Title: fum-1 – Probable fumarate hydratase, mitochondrial, Caenorhabditis elegans [O17214]

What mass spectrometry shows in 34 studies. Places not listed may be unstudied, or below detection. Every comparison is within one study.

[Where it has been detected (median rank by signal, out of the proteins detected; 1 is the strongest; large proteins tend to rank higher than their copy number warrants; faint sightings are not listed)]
  dauer larva: rank 58 of 3100 (1 study)
  larva: rank 76 of 3300 (1 study)
  whole animal: rank 190 of 4700 (4 studies, 160 to 260)
  whole body: rank 220 of 4700 (11 studies, middle half 190 to 330)
  L4 larva: rank 220 of 3800 (2 studies, 180 to 250)
  whole organism: rank 220 of 3800 (7 studies, 180 to 280)
  young adult: rank 220 of 3000 (4 studies, 190 to 330)
  intestine: rank 250 of 2100 (1 study)
  whole body (Caenorhabditis elegans with Salmonella enterica): rank 110 of 320 (1 study)
  whole worm: rank 250 of 1400 (1 study)
  gonad: rank 340 of 2500 (1 study)
  adult worm: rank 320 of 2100 (1 study)
  embryo: rank 410 of 1900 (1 study)
  germline: rank 370 of 720 (1 study)

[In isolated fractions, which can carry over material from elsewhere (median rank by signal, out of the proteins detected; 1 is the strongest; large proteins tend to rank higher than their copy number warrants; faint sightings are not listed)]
  whole-animal lysate, insoluble fraction: rank 58 of 2700 (1 study)
  whole-animal lysate, soluble fraction: rank 81 of 4000 (1 study)
  whole animal, insoluble fraction: rank 230 of 3900 (1 study)
  whole animal, polysomes: rank 390 of 2900 (1 study)
  L4 larva, mitochondria: rank 600 of 5900 (1 study)

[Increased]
  day 5 vs day 1 of adulthood, wild type — whole adult C. elegans worms — 4.3-fold (n=4)

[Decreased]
  day 6 vs day 0, wild type — insoluble protein aggregates from Caenorhabditis elegans — 3.7-fold (n=3)

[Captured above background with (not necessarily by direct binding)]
  anti-Lys48-linked polyubiquitin IP vs anti-FLAG control IP — immunoprecipitates from wild-type Caenorhabditis elegans at day 5 of adulthood — 5.8-fold (n=3)

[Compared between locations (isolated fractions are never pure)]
  gonad vs intestine, single-worm tissue — Caenorhabditis elegans — 2.1-fold lower (n=6)
  gonad vs intestine, tissue pooled from five worms — Caenorhabditis elegans — 2.4-fold lower (n=4)
  gonad vs intestine — Caenorhabditis elegans — 2.4-fold lower (n=3)